**ERLIN2 – PHB domain-containing protein, Cavia porcellus**

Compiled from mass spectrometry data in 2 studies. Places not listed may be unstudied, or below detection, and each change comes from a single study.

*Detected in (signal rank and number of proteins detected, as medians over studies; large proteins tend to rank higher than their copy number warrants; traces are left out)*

  retina: rank 1400 of 6600 (1 study)
  cochlea: rank 650 of 1300 (1 study)
  sclera: rank 1700 of 6100 (1 study)
  choroid: rank 1800 of 6700 (1 study)